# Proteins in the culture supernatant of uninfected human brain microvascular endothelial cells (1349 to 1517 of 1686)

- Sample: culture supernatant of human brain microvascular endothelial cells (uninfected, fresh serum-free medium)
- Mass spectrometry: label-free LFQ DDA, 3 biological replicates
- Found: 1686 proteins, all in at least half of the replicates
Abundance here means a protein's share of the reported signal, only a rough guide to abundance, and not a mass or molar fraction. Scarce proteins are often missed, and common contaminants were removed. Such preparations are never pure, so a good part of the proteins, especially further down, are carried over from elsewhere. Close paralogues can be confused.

| gene | accession | description | abundance (ppm) | annotated in |
| --- | --- | --- | --- | --- |
| NSF | P46459 | Vesicle-fusing ATPase | 25 | cytoplasm |
| NID1 | P14543 | Nidogen-1 | 25 | secreted and extracellular space |
| FAHD1 | Q6P587 | Oxaloacetate tautomerase FAHD1, mitochondrial | 25 | mitochondrion and cytoplasm |
| RPL21 | P46778 | Large ribosomal subunit protein eL21 | 25 | cytoplasm and cytosol |
| UBE2V2 | Q15819 | Ubiquitin-conjugating enzyme E2 variant 2 | 25 |  |
| CWC27 | Q6UX04 | Spliceosome-associated protein CWC27 homolog | 25 | nucleus |
| MCRIP1 | C9JLW8 | Mapk-regulated corepressor-interacting protein 1 | 25 | nucleus and cytoplasm |
| PRKAR1A | P10644 | cAMP-dependent protein kinase type I-alpha regulatory subunit | 25 | cell membrane |
| MIEN1 | Q9BRT3 | Migration and invasion enhancer 1 | 25 | cytoplasm and cytosol |
| PSMG2 | Q969U7 | Proteasome assembly chaperone 2 | 25 | nucleus |
| CUL1 | Q13616 | Cullin-1 | 25 |  |
| MAPK14 | Q16539 | Mitogen-activated protein kinase 14 | 25 | cytoplasm and nucleus |
| UBE2D2/UBE2D3 | P62837 | Ubiquitin-conjugating enzyme E2 D2 | 25 |  |
| YTHDF2 | Q9Y5A9 | YTH domain-containing family protein 2 | 24 | cytoplasm and cytosol |
| SEC23B | Q15437 | Protein transport protein Sec23B | 24 | cytoplasmic vesicle and copii-coated vesicle membrane |
| PTK2 | I6L996 | Focal adhesion kinase 1 | 24 |  |
| NRP1 | Q71SW6 | Neuropilin-1 | 24 |  |
| HAGH | Q16775 | Hydroxyacylglutathione hydrolase, mitochondrial | 24 | mitochondrion and cytoplasm |
| ARFGEF2 | Q9Y6D5 | Brefeldin A-inhibited guanine nucleotide-exchange protein 2 | 24 | cytoplasm and membrane |
| SRSF2 | Q01130 | Serine/arginine-rich splicing factor 2 | 24 | nucleus and nucleoplasm |
| NUP214 | P35658 | Nuclear pore complex protein Nup214 | 24 | nucleus and nuclear pore complex |
| MEMO1 | Q9Y316 | Protein MEMO1 | 24 |  |
| ACOT1/ACOT2 | Q86TX2 | Acyl-coenzyme A thioesterase 1 | 24 | cytoplasm and cytosol |
| HIKESHI | Q53FT3 | Protein Hikeshi | 24 | cytoplasm and cytosol |
| TIAL1 | Q01085 | Nucleolysin TIAR | 24 | nucleus and cytoplasm |
| UQCRH/UQCRHL | P07919 | Cytochrome b-c1 complex subunit 6, mitochondrial | 24 | mitochondrion |
| CSNK2B | P67870 | Casein kinase II subunit beta | 24 | nucleus |
| ACBD3 | Q9H3P7 | Golgi resident protein GCP60 | 24 | Golgi and mitochondrion |
| TIA1 | P31483 | Cytotoxic granule associated RNA binding protein TIA1 | 24 | nucleus and cytoplasm |
| MSH2 | P43246 | DNA mismatch repair protein Msh2 | 23 | nucleus and chromosome |
| PMM2 | O15305 | Phosphomannomutase 2 | 23 | cytoplasm |
| HUWE1 | Q7Z6Z7 | E3 ubiquitin-protein ligase HUWE1 | 23 | cytoplasm and nucleus |
| SQSTM1 | Q13501 | Sequestosome-1 | 23 | cytoplasmic vesicle and autophagosome |
| ARHGAP29 | Q52LW3 | Rho GTPase-activating protein 29 | 23 |  |
| SORT1 | Q99523 | Sortilin | 23 | Golgi and endosome membrane |
| OSBP | P22059 | Oxysterol-binding protein 1 | 23 | cytoplasm and cytosol |
| HNRPA3 | B4DDB6 | Heterogeneous nuclear ribonucleoprotein A3 | 23 |  |
| NR2C2AP | Q86WQ0 | Nuclear receptor 2C2-associated protein | 23 | nucleus |
| CD46 | P15529 | Membrane cofactor protein | 23 | cytoplasmic vesicle and secretory vesicle |
| ROCK2 | O75116 | Rho-associated protein kinase 2 | 23 | cytoplasm and cell membrane |
| RABGGTB | P53611 | Geranylgeranyl transferase type-2 subunit beta | 23 |  |
| CRIM1 | Q9NZV1 | Cysteine-rich motor neuron 1 protein | 23 | secreted and cell membrane |
| PTPN11 | Q06124 | Tyrosine-protein phosphatase non-receptor type 11 | 23 | cytoplasm and nucleus |
| HDHD2 | Q9H0R4 | Haloacid dehalogenase-like hydrolase domain-containing protein 2 | 22 |  |
| CYB5B | O43169 | Cytochrome b5 type B | 22 | mitochondrion |
| CAD | P27708 | Multifunctional protein CAD | 22 | cytoplasm and nucleus |
| SKIC8 | Q9GZS3 | Superkiller complex protein 8 | 22 | nucleus and cytoplasm |
| STK26 | Q9P289 | Serine/threonine-protein kinase 26 | 22 | cytoplasm and Golgi |
| TYMP | P19971 | Thymidine phosphorylase | 22 |  |
| STAT3 | P40763 | Signal transducer and activator of transcription 3 | 22 | cytoplasm and nucleus |
| BACC1 | Q8IXM2 | BPTF-associated chromatin complex component 1 | 22 | nucleus |
| KPNA3 | O00505 | Importin subunit alpha-4 | 22 | cytoplasm and nucleus |
| DPP7 | Q9UHL4 | Dipeptidyl peptidase 2 | 22 | lysosome and cytoplasmic vesicle |
| TNFAIP6 | P98066 | Tumor necrosis factor-inducible gene 6 protein | 22 | secreted |
| GABARAPL2 | P60520 | Gamma-aminobutyric acid receptor-associated protein-like 2 | 22 | cytoplasmic vesicle and autophagosome |
| VAPB | O95292 | Vesicle-associated membrane protein-associated protein B/C | 22 | endoplasmic reticulum |
| PBK | Q96KB5 | Lymphokine-activated killer T-cell-originated protein kinase | 22 |  |
| GNG11 | P61952 | Guanine nucleotide-binding protein G(I)/G(S)/G(O) subunit gamma-11 | 22 | cell membrane |
| PXN | P49023 | Paxillin | 22 | cytoplasm and cytoskeleton |
| DOHH | Q9BU89 | Deoxyhypusine hydroxylase | 22 |  |
| EPS15L1 | Q9UBC2 | Epidermal growth factor receptor substrate 15-like 1 | 21 | cell membrane and nucleus |
| COA6 | Q5JTJ3 | Cytochrome c oxidase assembly factor 6 homolog | 21 | mitochondrion |
| CRELD2 | Q6UXH1 | Protein disulfide isomerase CRELD2 | 21 | endoplasmic reticulum |
| AK3 | Q9UIJ7 | GTP:AMP phosphotransferase AK3, mitochondrial | 21 | mitochondrion |
| FARSA | Q9Y285 | Phenylalanine--tRNA ligase alpha subunit | 21 | cytoplasm |
| PPM1B | O75688 | Protein phosphatase 1B | 21 | cytoplasm and cytosol |
| TXNL4A | P83876 | Thioredoxin-like protein 4A | 21 | nucleus |
| LSM7 | Q9UK45 | U6 snRNA-associated Sm-like protein LSm7 | 21 | nucleus |
| SRSF4 | Q08170 | Serine/arginine-rich splicing factor 4 | 21 | nucleus |
| UBLCP1 | Q8WVY7 | Ubiquitin-like domain-containing CTD phosphatase 1 | 21 | nucleus |
| M6PR | P20645 | Cation-dependent mannose-6-phosphate receptor | 21 | lysosome |
| OSGEP | Q9NPF4 | tRNA N6-adenosine threonylcarbamoyltransferase | 21 | cytoplasm and nucleus |
| RHEB | Q15382 | GTP-binding protein Rheb | 21 | endomembrane system and lysosome |
| USP15 | Q9Y4E8 | Ubiquitin carboxyl-terminal hydrolase 15 | 21 | cytoplasm and nucleus |
| AIP | O00170 | AH receptor-interacting protein | 21 | cytoplasm |
| CLIP2 | Q9UDT6 | CAP-Gly domain-containing linker protein 2 | 21 | cytoplasm and cytoskeleton |
| STC1 | P52823 | Stanniocalcin-1 | 21 | secreted |
| LYPLAL1 | Q5VWZ2 | Lysophospholipase-like protein 1 | 21 | cytoplasm and cytosol |
| PPM1G | O15355 | Protein phosphatase 1G | 21 | cytoplasm and membrane |
| RTCA | O00442 | RNA 3'-terminal phosphate cyclase | 20 | nucleus and nucleoplasm |
| MTREX | P42285 | Exosome RNA helicase MTR4 | 20 | nucleus and nucleoplasm |
| LSM14A | Q8ND56 | Protein LSM14 homolog A | 20 | cytoplasm and p-body |
| PPP1R12A | O14974 | Protein phosphatase 1 regulatory subunit 12A | 20 | cytoplasm and cytoskeleton |
| UBXN7 | O94888 | UBX domain-containing protein 7 | 20 | nucleus |
| GOLPH3 | Q9H4A6 | Golgi phosphoprotein 3 | 20 | Golgi and mitochondrion |
| DRAP1 | Q14919 | Dr1-associated corepressor | 20 | nucleus |
| CFAP20 | Q9Y6A4 | Cilia- and flagella-associated protein 20 | 20 | nucleus and cytoplasm |
| CCDC40 | Q4G0X9 | Coiled-coil domain-containing protein 40 | 20 | cytoplasm and cell projection |
| USP10 | Q14694 | Ubiquitin carboxyl-terminal hydrolase 10 | 20 | cytoplasm and nucleus |
| ICAM1 | P05362 | Intercellular adhesion molecule 1 | 20 | membrane |
| DHFR | P00374 | Dihydrofolate reductase | 20 | mitochondrion and cytoplasm |
| PIN4 | Q9Y237 | Peptidyl-prolyl cis-trans isomerase NIMA-interacting 4 | 19 | nucleus and nucleolus |
| ATP6V1C1 | P21283 | V-type proton ATPase subunit C 1 | 19 | cytoplasmic vesicle and secretory vesicle |
| IL18 | Q14116 | Interleukin-18 | 19 | cytoplasm and cytosol |
| OPTN | Q96CV9 | Optineurin | 19 | cytoplasm and perinuclear region |
| THUMPD1 | Q9NXG2 | THUMP domain-containing protein 1 | 19 |  |
| XPNPEP1 | Q9NQW7 | Xaa-Pro aminopeptidase 1 | 19 | cytoplasm and cytosol |
| LSM6 | P62312 | U6 snRNA-associated Sm-like protein LSm6 | 19 | cytoplasm and nucleus |
| SEPTIN8 | Q92599 | Septin-8 | 19 | cytoplasm and cytoskeleton |
| HDAC2 | Q92769 | Histone deacetylase 2 | 19 | nucleus and cytoplasm |
| TTC1 | Q99614 | Tetratricopeptide repeat protein 1 | 19 |  |
| CASP3 | P42574 | Caspase-3 | 19 | cytoplasm |
| TSG101 | Q99816 | Tumor susceptibility gene 101 protein | 19 | cytoplasm and early endosome membrane |
| ACSS2 | Q9NR19 | Acetyl-coenzyme A synthetase, cytoplasmic | 19 | cytoplasm and cytosol |
| CYB5A | P00167 | Cytochrome b5 | 19 | endoplasmic reticulum and microsome membrane |
| UBQLN2 | Q9UHD9 | Ubiquilin-2 | 19 | cytoplasm and nucleus |
| HOMER3 | Q9NSC5 | Homer protein homolog 3 | 19 | cytoplasm and postsynaptic density |
| LRRFIP2 | Q9Y608 | Leucine-rich repeat flightless-interacting protein 2 | 18 |  |
| NRDC | O43847 | Nardilysin | 18 | mitochondrion and cell projection |
| USP7 | Q93009 | Ubiquitin carboxyl-terminal hydrolase 7 | 18 | nucleus and cytoplasm |
| MICA | Q29983 | MHC class I polypeptide-related sequence A | 18 | cell membrane and cytoplasm |
| DLGAP4 | Q9Y2H0 | Disks large-associated protein 4 | 18 | membrane |
| PPP3CA/PPP3CB | Q08209 | Protein phosphatase 3 catalytic subunit alpha | 18 | cytoplasm and cell membrane |
| PAWR | Q96IZ0 | PRKC apoptosis WT1 regulator protein | 18 | cytoplasm and nucleus |
| RRAS2 | P62070 | Ras-related protein R-Ras2 | 18 | cell membrane and Golgi |
| OXSR1 | O95747 | Serine/threonine-protein kinase OSR1 | 18 | cytoplasm |
| AGFG1 | P52594 | Arf-GAP domain and FG repeat-containing protein 1 | 18 | nucleus and cytoplasmic vesicle |
| SH3GLB2 | Q9NR46 | Endophilin-B2 | 18 | cytoplasm |
| POLR2E | P19388 | DNA-directed RNA polymerases I, II, and III subunit RPABC1 | 18 | nucleus and nucleolus |
| HBS1L | Q9Y450 | HBS1-like protein | 18 | cytoplasm |
| UBE2R2 | Q712K3 | Ubiquitin-conjugating enzyme E2 R2 | 18 |  |
| AIMP2 | Q13155 | Aminoacyl tRNA synthase complex-interacting multifunctional protein 2 | 18 | cytoplasm and cytosol |
| NECTIN2 | Q92692 | Nectin-2 | 18 | cell membrane |
| VGF | O15240 | Neurosecretory protein VGF | 18 | secreted and cytoplasmic vesicle |
| RPS23 | P62266 | Small ribosomal subunit protein uS12 | 17 | cytoplasm and cytosol |
| PLCG1 | P19174 | 1-phosphatidylinositol 4,5-bisphosphate phosphodiesterase gamma-1 | 17 | cell projection and lamellipodium |
| SORBS3 | O60504 | Vinexin | 17 | cell junction and cytoplasm |
| NSUN2 | Q08J23 | RNA cytosine C(5)-methyltransferase NSUN2 | 17 | nucleus and nucleolus |
| NF2 | P35240 | Merlin | 17 | cell projection and filopodium membrane |
| KPNA4 | O00629 | Importin subunit alpha-3 | 17 | cytoplasm and nucleus |
| GLMN | Q92990 | Glomulin | 17 |  |
| CCDC12 | Q8WUD4 | Coiled-coil domain-containing protein 12 | 17 |  |
| CANT1 | Q8WVQ1 | Soluble calcium-activated nucleotidase 1 | 17 | endoplasmic reticulum and Golgi |
| PDCL3 | Q9H2J4 | Phosducin-like protein 3 | 17 | cytoplasm and perinuclear region |
| CHMP2A | O43633 | Charged multivesicular body protein 2a | 16 | late endosome membrane and nucleus |
| TRAF2 | Q12933 | TNF receptor-associated factor 2 | 16 | cytoplasm |
| FN1 | P02751 | Fibronectin | 16 | secreted and extracellular space |
| ARL2 | P36404 | ADP-ribosylation factor-like protein 2 | 16 | mitochondrion and cytoplasm |
| ATP5PD | O75947 | ATP synthase peripheral stalk subunit d, mitochondrial | 16 | mitochondrion |
| CTNND1 | O60716 | Catenin delta-1 | 16 | cell junction and adherens junction |
| CLPP | Q16740 | ATP-dependent Clp protease proteolytic subunit, mitochondrial | 16 | mitochondrion |
| NUMA1 | Q14980 | Nuclear mitotic apparatus protein 1 | 16 | nucleus and nucleoplasm |
| UBE2S | Q16763 | Ubiquitin-conjugating enzyme E2 S | 16 |  |
| PTPN12 | Q05209 | Tyrosine-protein phosphatase non-receptor type 12 | 16 | cytoplasm and cell junction |
| TBC1D13 | Q9NVG8 | TBC1 domain family member 13 | 16 | membrane and cytoplasm |
| ATP6V1F | Q16864 | V-type proton ATPase subunit F | 15 | cytoplasmic vesicle and secretory vesicle |
| NHLRC2 | Q8NBF2 | NHL repeat-containing protein 2 | 15 | cytoplasm and cytosol |
| PITHD1 | Q9GZP4 | PITH domain-containing protein 1 | 15 | cytoplasm |
| GAMT | Q14353 | Guanidinoacetate N-methyltransferase | 15 |  |
| H1-5 | P16401 | Histone H1.5 | 15 | nucleus and chromosome |
| GALM | Q96C23 | Galactose mutarotase | 15 | cytoplasm |
| SDHB | P21912 | Succinate dehydrogenase [ubiquinone] iron-sulfur subunit, mitochondrial | 15 | mitochondrion |
| TOLLIP | Q9H0E2 | Toll-interacting protein | 15 | cytoplasm and endosome |
| PARD3 | Q8TEW0 | Partitioning defective 3 homolog | 15 | cytoplasm and endomembrane system |
| EIF3C/EIF3CL | Q99613 | Eukaryotic translation initiation factor 3 subunit C | 15 | cytoplasm |
| GLG1 | Q92896 | Golgi apparatus protein 1 | 15 | Golgi and cytoplasm |
| LSM1 | O15116 | U6 snRNA-associated Sm-like protein LSm1 | 15 | cytoplasm and p-body |
| FUCA1 | P04066 | Tissue alpha-L-fucosidase | 15 | lysosome |
| HDDC2 | Q7Z4H3 | 5'-deoxynucleotidase HDDC2 | 15 |  |
| SEC14L2 | O76054 | SEC14-like protein 2 | 15 | cytoplasm and nucleus |
| RPL34 | P49207 | Large ribosomal subunit protein eL34 | 15 | cytoplasm and cytosol |
| OXCT1 | P55809 | Succinyl-CoA:3-ketoacid coenzyme A transferase 1, mitochondrial | 14 | mitochondrion |
| FKBP9 | O95302 | Peptidyl-prolyl cis-trans isomerase FKBP9 | 14 | endoplasmic reticulum |
| PPP1CC | P36873 | Serine/threonine-protein phosphatase PP1-gamma catalytic subunit | 14 | cytoplasm and nucleus |
| PKM2 | Q504U3 | Pyruvate kinase | 14 |  |
| PPP2CB | P62714 | Serine/threonine-protein phosphatase 2A catalytic subunit beta isoform | 14 | cytoplasm and nucleus |
| RPL13 | P26373 | Large ribosomal subunit protein eL13 | 14 | cytoplasm |
| MYOF | Q9NZM1 | Myoferlin | 14 | cell membrane and nucleus |
| IDH3A | P50213 | Isocitrate dehydrogenase [NAD] subunit alpha, mitochondrial | 14 | mitochondrion |